# ATP5MJ – 6.8 kDa mitochondrial proteolipid, Sus scrofa

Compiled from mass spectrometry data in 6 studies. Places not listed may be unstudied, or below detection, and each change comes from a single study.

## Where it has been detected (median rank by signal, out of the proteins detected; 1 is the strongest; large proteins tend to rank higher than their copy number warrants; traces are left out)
- pancreatic ductal organoids; rank 720 of 8300 (1 study)
- caudate nucleus; rank 1100 of 5100 (1 study)
- anterior pituitary cells; rank 1900 of 6400 (1 study)
- cerebral cortex; rank 1900 of 4600 (1 study)
- granulosa cells; rank 1800 of 3100 (1 study)
- pancreas; rank 2900 of 6900 (1 study)

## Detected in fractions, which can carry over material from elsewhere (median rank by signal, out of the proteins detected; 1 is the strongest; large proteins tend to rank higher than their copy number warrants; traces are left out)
- gastric parietal cells, stimulation-associated vesicles; rank 330 of 2400 (1 study)
- gastric parietal cells, tubulovesicles; rank 380 of 2400 (1 study)